Title: Soluble brain proteins from 3-month-old female mice with a human APOE3 knock-in (1 to 230 of 3229)

Female mice carrying human APOE3, the reference isoform for Alzheimer's disease risk, in place of mouse Apoe were studied at 3 months of age as controls for mice carrying other APOE isoforms. After saline perfusion, one brain hemisphere was homogenized and the soluble cytosolic fraction was separated from membranes by centrifugation. The mice had received heavy water for turnover measurements, and abundance was taken from the earliest labelling time points.

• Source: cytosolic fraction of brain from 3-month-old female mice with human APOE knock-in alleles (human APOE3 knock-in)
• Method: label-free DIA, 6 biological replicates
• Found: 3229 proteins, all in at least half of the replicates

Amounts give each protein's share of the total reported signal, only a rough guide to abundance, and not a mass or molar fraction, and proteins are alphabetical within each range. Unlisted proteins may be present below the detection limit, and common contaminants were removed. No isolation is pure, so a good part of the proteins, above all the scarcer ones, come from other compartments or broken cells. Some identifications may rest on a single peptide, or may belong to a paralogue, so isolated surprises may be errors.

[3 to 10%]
• Tubb3 (Tubulin beta-3 chain) — usual location: cytoplasm and cytoskeleton

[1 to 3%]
• Actb (Actin, cytoplasmic 1) — usual location: cytoplasm and cytoskeleton
• Ckb (Creatine kinase B-type) — usual location: cytoplasm and cytosol
• Gapdh (Glyceraldehyde-3-phosphate dehydrogenase) — usual location: cytoplasm and cytosol
• Mdh1 (Malate dehydrogenase, cytoplasmic) — usual location: cytoplasm and cytosol
• Tuba1a (Tubulin alpha-1A chain) — usual location: cytoplasm and cytoskeleton
• Tuba1c (Tubulin alpha-1C chain) — usual location: cytoplasm and cytoskeleton
• Tuba3a (Tubulin alpha-3 chain) — usual location: cytoplasm and cytoskeleton
• Tuba4a (Tubulin alpha-4A chain) — usual location: cytoplasm and cytoskeleton
• Tubb2a (Tubulin beta-2A chain) — usual location: cytoplasm and cytoskeleton
• Tubb4a (Tubulin beta-4A chain) — usual location: cytoplasm and cytoskeleton
• Ywhaz (14-3-3 protein zeta/delta) — usual location: cytoplasm and melanosome

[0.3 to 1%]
• Actbl2 (Beta-actin-like protein 2) — usual location: cytoplasm and cytoskeleton
• Ak1 (Adenylate kinase isoenzyme 1) — usual location: cytoplasm
• Aldoa (Fructose-bisphosphate aldolase A) — usual location: cytoplasm and myofibril
• Aldoc (Fructose-bisphosphate aldolase C)
• Arhgdia (Rho GDP-dissociation inhibitor 1) — usual location: cytoplasm
• Atp1a3 (Sodium/potassium-transporting ATPase subunit alpha-3) — usual location: cell membrane
• Atp1b1 (Sodium/potassium-transporting ATPase subunit beta-1) — usual location: cell membrane and apical cell membrane
• Calb2 (Calretinin) — usual location: synapse and cell projection
• Calm1 (Calmodulin-1) — usual location: cytoplasm and cytoskeleton
• Cltc (Clathrin heavy chain 1) — usual location: cytoplasmic vesicle membrane and membrane
• Dnm1 (Dynamin-1) — usual location: cell membrane and membrane
• Dpysl2 (Dihydropyrimidinase-related protein 2) — usual location: cytoplasm and cytosol
• Eef1a1 (Elongation factor 1-alpha 1) — usual location: cytoplasm and nucleus
• Eno1 (Alpha-enolase) — usual location: cytoplasm and cell membrane
• Eno2 (Gamma-enolase) — usual location: cytoplasm and cell membrane
• Glul (Glutamine synthetase) — usual location: cytoplasm and cytosol
• Got1 (Aspartate aminotransferase, cytoplasmic) — usual location: cytoplasm
• Hsp90aa1 (Heat shock protein HSP 90-alpha) — usual location: nucleus and cytoplasm
• Hsp90ab1 (Heat shock protein HSP 90-beta) — usual location: cytoplasm and melanosome
• Hspa8 (Heat shock cognate 71 kDa protein) — usual location: cytoplasm and melanosome
• Ldhb (L-lactate dehydrogenase B chain) — usual location: cytoplasm and mitochondrion
• Mdh2 (Malate dehydrogenase, mitochondrial) — usual location: mitochondrion
• Pebp1 (Phosphatidylethanolamine-binding protein 1) — usual location: cytoplasm
• Pgk1 (Phosphoglycerate kinase 1) — usual location: cytoplasm and cytosol
• Pkm (Pyruvate kinase PKM) — usual location: cytoplasm and nucleus
• Ppia (Peptidyl-prolyl cis-trans isomerase A) — usual location: cytoplasm and secreted
• Prdx6 (Peroxiredoxin-6) — usual location: cytoplasm and lysosome
• Rab3a (Ras-related protein Rab-3A) — usual location: cytoplasm and cytosol
• Sncb (Beta-synuclein) — usual location: cytoplasm
• Sod1 (Superoxide dismutase [Cu-Zn]) — usual location: cytoplasm and nucleus
• Tpi1 (Triosephosphate isomerase) — usual location: cytoplasm
• Tubb5 (Tubulin beta-5 chain) — usual location: cytoplasm and cytoskeleton
• Tubb6 (Tubulin beta-6 chain) — usual location: cytoplasm and cytoskeleton
• Ywhae (14-3-3 protein epsilon) — usual location: nucleus and cytoplasm
• Ywhag (14-3-3 protein gamma) — usual location: cytoplasm and cytosol

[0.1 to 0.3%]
• Abat (4-aminobutyrate aminotransferase, mitochondrial) — usual location: mitochondrion
• Aco2 (Aconitate hydratase, mitochondrial) — usual location: mitochondrion
• Acot7 (Cytosolic acyl coenzyme A thioester hydrolase) — usual location: cytoplasm and cytosol
• Actg2 (Actin, gamma-enteric smooth muscle) — usual location: cytoplasm and cytoskeleton
• Alb (Albumin) — usual location: secreted
• Amph (Amphiphysin) — usual location: cytoplasmic vesicle and secretory vesicle
• Ap2a2 (AP-2 complex subunit alpha-2) — usual location: cell membrane and membrane
• Ap2m1 (AP-2 complex subunit mu) — usual location: cell membrane and membrane
• Arf3 (ADP-ribosylation factor 3) — usual location: Golgi and cytoplasm
• Arpc4 (Actin-related protein 2/3 complex subunit 4) — usual location: cytoplasm and cytoskeleton
• Atp1a1 (Sodium/potassium-transporting ATPase subunit alpha-1) — usual location: cell membrane and basolateral cell membrane
• Atp6v1a (V-type proton ATPase catalytic subunit A) — usual location: cytoplasm and cytosol
• Atp6v1b2 (V-type proton ATPase subunit B, brain isoform) — usual location: apical cell membrane and melanosome
• Atp6v1e1 (V-type proton ATPase subunit E 1) — usual location: apical cell membrane and cytoplasmic vesicle
• Ca2 (Carbonic anhydrase 2) — usual location: cytoplasm and cell membrane
• Calb1 (Calbindin)
• Camk2a (Calcium/calmodulin-dependent protein kinase type II subunit alpha) — usual location: cytoplasm and synapse
• Cand1 (Cullin-associated NEDD8-dissociated protein 1) — usual location: cytoplasm and nucleus
• Cfl1 (Cofilin-1) — usual location: nucleus and cytoplasm
• Cplx1 (Complexin-1) — usual location: cytoplasm and cytosol
• Crmp1 (Dihydropyrimidinase-related protein 1) — usual location: cytoplasm and cytoskeleton
• Crym (Ketimine reductase mu-crystallin) — usual location: cytoplasm
• Cs (Citrate synthase, mitochondrial) — usual location: mitochondrion
• Cycs (Cytochrome c, somatic) — usual location: mitochondrion
• Dpysl3 (Dihydropyrimidinase-related protein 3) — usual location: cytoplasm and cell projection
• Eef1a2 (Elongation factor 1-alpha 2) — usual location: endoplasmic reticulum
• Fabp5 (Fatty acid-binding protein 5) — usual location: cytoplasm and nucleus
• Fkbp1a (Peptidyl-prolyl cis-trans isomerase FKBP1A) — usual location: cytoplasm and cytosol
• Gda (Guanine deaminase)
• Gdi1 (Rab GDP dissociation inhibitor alpha) — usual location: cytoplasm and Golgi
• Glo1 (Lactoylglutathione lyase)
• Glud1 (Glutamate dehydrogenase 1, mitochondrial) — usual location: mitochondrion and endoplasmic reticulum
• Gnao1 (Guanine nucleotide-binding protein G(o) subunit alpha) — usual location: cell membrane and membrane
• Got2 (Aspartate aminotransferase, mitochondrial) — usual location: mitochondrion and cell membrane
• Gpi (Glucose-6-phosphate isomerase) — usual location: cytoplasm and secreted
• Gstm1 (Glutathione S-transferase Mu 1) — usual location: cytoplasm
• Gstm2 (Glutathione S-transferase Mu 2) — usual location: cytoplasm
• Gstp1 (Glutathione S-transferase P 1) — usual location: cytoplasm and mitochondrion
• Hdgfl3 (Hepatoma-derived growth factor-related protein 3) — usual location: nucleus
• Hint1 (Adenosine 5'-monophosphoramidase HINT1) — usual location: cytoplasm and nucleus
• Hspa4 (Heat shock 70 kDa protein 4) — usual location: cytoplasm
• Hspe1 (10 kDa heat shock protein, mitochondrial) — usual location: mitochondrion
• Idh3a (Isocitrate dehydrogenase [NAD] subunit alpha, mitochondrial) — usual location: mitochondrion
• Impa1 (Inositol monophosphatase 1) — usual location: cytoplasm
• Ldha (L-lactate dehydrogenase A chain) — usual location: cytoplasm
• Map1a (Microtubule-associated protein 1A) — usual location: cytoplasm and cytoskeleton
• Map6 (Microtubule-associated protein 6) — usual location: cytoplasm and cytoskeleton
• Mapt (Microtubule-associated protein tau) — usual location: cytoplasm and cytosol
• Mbp (Myelin basic protein) — usual location: myelin membrane and cytoplasm
• Nme1 (Nucleoside diphosphate kinase A) — usual location: cytoplasm and nucleus
• Nme2 (Nucleoside diphosphate kinase B) — usual location: cytoplasm and cell projection
• Nsf (Vesicle-fusing ATPase) — usual location: cytoplasm
• Pafah1b2 (Platelet-activating factor acetylhydrolase IB subunit alpha2) — usual location: cytoplasm
• Park7 (Parkinson disease protein 7 homolog) — usual location: cell membrane and cytoplasm
• Pdxk (Pyridoxal kinase) — usual location: cytoplasm and cytosol
• Pfkm (ATP-dependent 6-phosphofructokinase, muscle type) — usual location: cytoplasm and cell projection
• Pfkp (ATP-dependent 6-phosphofructokinase, platelet type) — usual location: cytoplasm
• Pfn1 (Profilin-1) — usual location: cytoplasm and cytoskeleton
• Pfn2 (Profilin-2) — usual location: cytoplasm and cytoskeleton
• Pgam1 (Phosphoglycerate mutase 1)
• Phyhipl (Phytanoyl-CoA hydroxylase-interacting protein-like)
• Ppib (Peptidyl-prolyl cis-trans isomerase B) — usual location: endoplasmic reticulum and melanosome
• Ppp2r1a (Serine/threonine-protein phosphatase 2A 65 kDa regulatory subunit A alpha isoform) — usual location: cytoplasm and nucleus
• Ppp3ca (Protein phosphatase 3 catalytic subunit alpha) — usual location: cytoplasm and cell membrane
• Prdx1 (Peroxiredoxin-1) — usual location: cytoplasm
• Prdx2 (Peroxiredoxin-2) — usual location: cytoplasm
• Prdx5 (Peroxiredoxin-5, mitochondrial) — usual location: mitochondrion and cytoplasm
• Pvalb (Parvalbumin alpha)
• Pygb (Glycogen phosphorylase, brain form)
• Qdpr (Dihydropteridine reductase)
• Rac1 (Ras-related C3 botulinum toxin substrate 1) — usual location: cell membrane and melanosome
• Sh3gl2 (Endophilin-A1) — usual location: cytoplasm and membrane
• Slc1a2 (Excitatory amino acid transporter 2) — usual location: cell membrane
• Snap91 (Clathrin coat assembly protein AP180) — usual location: cell membrane and membrane
• Snca (Alpha-synuclein) — usual location: cytoplasm and membrane
• Sod2 (Superoxide dismutase [Mn], mitochondrial) — usual location: mitochondrion
• Stmn1 (Stathmin) — usual location: cytoplasm and cytoskeleton
• Stxbp1 (Syntaxin-binding protein 1) — usual location: cytoplasm and cytosol
• Syn1 (Synapsin-1) — usual location: synapse and Golgi
• Syn2 (Synapsin-2) — usual location: synapse
• Syngr1 (Synaptogyrin-1) — usual location: cytoplasmic vesicle and secretory vesicle
• Syngr3 (Synaptogyrin-3) — usual location: cytoplasmic vesicle and secretory vesicle
• Synj1 (Synaptojanin-1) — usual location: cytoplasm and perinuclear region
• Syp (Synaptophysin) — usual location: cytoplasmic vesicle and secretory vesicle
• Syt1 (Synaptotagmin-1) — usual location: cytoplasmic vesicle and secretory vesicle membrane
• Thy1 (Thy-1 membrane glycoprotein) — usual location: cell membrane
• Tkt (Transketolase)
• Tppp (Tubulin polymerization-promoting protein) — usual location: Golgi and cytoplasm
• Tubb1 (Tubulin beta-1 chain) — usual location: cytoplasm and cytoskeleton
• Tubb4b (Tubulin beta-4B chain) — usual location: cytoplasm and cytoskeleton
• Txn (Thioredoxin) — usual location: nucleus and cytoplasm
• Uba1 (Ubiquitin-like modifier-activating enzyme 1) — usual location: cytoplasm and mitochondrion
• Ubb (Polyubiquitin-B) — usual location: cytoplasm and nucleus
• Ube2n (Ubiquitin-conjugating enzyme E2 N) — usual location: nucleus and cytoplasm
• Uchl1 (Ubiquitin carboxyl-terminal hydrolase isozyme L1) — usual location: cytoplasm and endoplasmic reticulum
• Vcp (Transitional endoplasmic reticulum ATPase) — usual location: cytoplasm and cytosol
• Wdr1 (WD repeat-containing protein 1) — usual location: cytoplasm and cytoskeleton

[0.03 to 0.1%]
• Actr2 (Actin-related protein 2) — usual location: cytoplasm and cytoskeleton
• Actr3 (Actin-related protein 3) — usual location: cytoplasm and cytoskeleton
• Adh5 (Alcohol dehydrogenase class-3) — usual location: cytoplasm
• Aldh1l1 (Cytosolic 10-formyltetrahydrofolate dehydrogenase) — usual location: cytoplasm and cytosol
• Anxa5 (Annexin A5)
• Ap2a1 (AP-2 complex subunit alpha-1) — usual location: cell membrane and membrane
• Ap2b1 (AP-2 complex subunit beta) — usual location: cell membrane and membrane
• Arf5 (ADP-ribosylation factor 5) — usual location: Golgi and cytoplasm
• Atp1a2 (Sodium/potassium-transporting ATPase subunit alpha-2) — usual location: membrane and cell membrane
• Atp6v0a1 (V-type proton ATPase 116 kDa subunit a 1) — usual location: cytoplasmic vesicle and clathrin-coated vesicle membrane
• Atp6v0d1 (V-type proton ATPase subunit d 1) — usual location: membrane and lysosome
• Atp6v1c1 (V-type proton ATPase subunit C 1) — usual location: cytoplasmic vesicle and secretory vesicle
• Atp6v1h (V-type proton ATPase subunit H) — usual location: cytoplasmic vesicle and clathrin-coated vesicle membrane
• Bin1 (Myc box-dependent-interacting protein 1) — usual location: nucleus and cytoplasm
• Calr (Calreticulin) — usual location: endoplasmic reticulum and cytoplasm
• Capza2 (F-actin-capping protein subunit alpha-2)
• Cbr1 (Carbonyl reductase [NADPH] 1) — usual location: cytoplasm
• Cmpk1 (UMP-CMP kinase) — usual location: nucleus and cytoplasm
• Cnp (2',3'-cyclic-nucleotide 3'-phosphodiesterase) — usual location: membrane and melanosome
• Cntn1 (Contactin-1) — usual location: cell membrane
• Cyrib (CYFIP-related Rac1 interactor B) — usual location: membrane and mitochondrion
• Dbi (Acyl-CoA-binding protein) — usual location: endoplasmic reticulum and Golgi
• Ddah1 (N(G),N(G)-dimethylarginine dimethylaminohydrolase 1)
• Dnm1l (Dynamin-1-like protein) — usual location: cytoplasm and cytosol
• Dnm3 (Dynamin-3) — usual location: cytoplasm and cytoskeleton
• Dpysl4 (Dihydropyrimidinase-related protein 4) — usual location: cytoplasm
• Dpysl5 (Dihydropyrimidinase-related protein 5) — usual location: cytoplasm
• Dstn (Destrin)
• Dync1h1 (Cytoplasmic dynein 1 heavy chain 1) — usual location: cytoplasm and cytoskeleton
• Eef2 (Elongation factor 2) — usual location: cytoplasm and nucleus
• Efhd2 (EF-hand domain-containing protein D2) — usual location: membrane raft
• Eif4a1 (Eukaryotic initiation factor 4A-I) — usual location: cytoplasm and perinuclear region
• Eif4a2 (Eukaryotic initiation factor 4A-II)
• Fabp3 (Fatty acid-binding protein, heart) — usual location: cytoplasm
• Fh (Fumarate hydratase, mitochondrial) — usual location: mitochondrion and cytoplasm
• Fscn1 (Fascin) — usual location: cytoplasm and cytosol
• Gdi2 (Rab GDP dissociation inhibitor beta) — usual location: cytoplasm and membrane
• Gnb2 (Guanine nucleotide-binding protein G(I)/G(S)/G(T) subunit beta-2) — usual location: cytoplasm and perinuclear region
• Gpd1 (Glycerol-3-phosphate dehydrogenase [NAD(+)], cytoplasmic) — usual location: cytoplasm
• Gstm5 (Glutathione S-transferase Mu 5) — usual location: cytoplasm
• Gucy1b1 (Guanylate cyclase soluble subunit beta-1) — usual location: cytoplasm
• Hpca (Neuron-specific calcium-binding protein hippocalcin) — usual location: cytoplasm and cytosol
• Hprt1 (Hypoxanthine-guanine phosphoribosyltransferase) — usual location: cytoplasm
• Hsp90b1 (Endoplasmin) — usual location: endoplasmic reticulum and sarcoplasmic reticulum lumen
• Hspa12a (Heat shock 70 kDa protein 12A) — usual location: cytoplasm and nucleus
• Hspa1l (Heat shock 70 kDa protein 1-like)
• Hspa4l (Heat shock 70 kDa protein 4L) — usual location: cytoplasm and nucleus
• Hspd1 (60 kDa heat shock protein, mitochondrial) — usual location: mitochondrion
• Lasp1 (LIM and SH3 domain protein 1) — usual location: cytoplasm and cell cortex
• Map1b (Microtubule-associated protein 1B) — usual location: cytoplasm and cytoskeleton
• Map2 (Microtubule-associated protein 2) — usual location: cytoplasm and cytoskeleton
• Ncdn (Neurochondrin) — usual location: cytoplasm and cytosol
• Ndrg2 (Protein NDRG2) — usual location: cytoplasm and perinuclear region
• Nefl (Neurofilament light polypeptide) — usual location: cell projection and axon
• Nefm (Neurofilament medium polypeptide) — usual location: cytoplasm and cytoskeleton
• Npepps (Puromycin-sensitive aminopeptidase) — usual location: cytoplasm and cytosol
• Nudt3 (Diphosphoinositol polyphosphate phosphohydrolase 1) — usual location: cytoplasm and nucleus
• Otub1 (Ubiquitin thioesterase OTUB1) — usual location: cytoplasm
• Pak1 (Serine/threonine-protein kinase PAK 1) — usual location: cytoplasm and cell junction
• Pdha1 (Pyruvate dehydrogenase E1 component subunit alpha, somatic form, mitochondrial) — usual location: mitochondrion
• Pdhb (Pyruvate dehydrogenase E1 component subunit beta, mitochondrial) — usual location: mitochondrion
• Pdxp (Chronophin) — usual location: cytoplasm and cytosol
• Phgdh (D-3-phosphoglycerate dehydrogenase)
• Ppp2cb (Serine/threonine-protein phosphatase 2A catalytic subunit beta isoform) — usual location: cytoplasm and nucleus
• Pura (Transcriptional activator protein Pur-alpha) — usual location: nucleus
• Rab1a (Ras-related protein Rab-1A) — usual location: Golgi and endoplasmic reticulum
• Rab6b (Ras-related protein Rab-6B) — usual location: Golgi and endoplasmic reticulum
• Rida (2-iminobutanoate/2-iminopropanoate deaminase) — usual location: cytoplasm and nucleus
• Rtn1 (Reticulon-1) — usual location: endoplasmic reticulum and Golgi
• Rtn3 (Reticulon-3) — usual location: endoplasmic reticulum and Golgi
• Rtn4 (Reticulon-4) — usual location: endoplasmic reticulum and cell membrane
• Septin3 (Neuronal-specific septin-3) — usual location: cytoplasm and cytoskeleton
• Septin7 (Septin-7) — usual location: cytoplasm and chromosome
• Stip1 (Stress-induced-phosphoprotein 1) — usual location: cytoplasm and nucleus
• Stx1b (Syntaxin-1B) — usual location: membrane
• Suclg1 (Succinate--CoA ligase [ADP/GDP-forming] subunit alpha, mitochondrial) — usual location: mitochondrion
• Tagln3 (Transgelin-3)
• Tpm3 (Tropomyosin alpha-3 chain) — usual location: cytoplasm and cytoskeleton
• Tubal3 (Tubulin alpha chain-like 3) — usual location: cytoplasm and cytoskeleton
• Tubb2b (Tubulin beta-2B chain) — usual location: cytoplasm and cytoskeleton
• Ube2v2 (Ubiquitin-conjugating enzyme E2 variant 2)
• Usp5 (Ubiquitin carboxyl-terminal hydrolase 5) — usual location: cytoplasm and stress granule
• Vsnl1 (Visinin-like protein 1)
• Ywhab (14-3-3 protein beta/alpha) — usual location: cytoplasm and melanosome
• Ywhah (14-3-3 protein eta) — usual location: cytoplasm
• Ywhaq (14-3-3 protein theta) — usual location: cytoplasm

The list is led by tubulins, Gapdh, brain creatine kinase and actin, with glycolytic enzymes and 14-3-3 proteins close behind. Hemoglobin chains rank high, so some blood remained despite perfusion.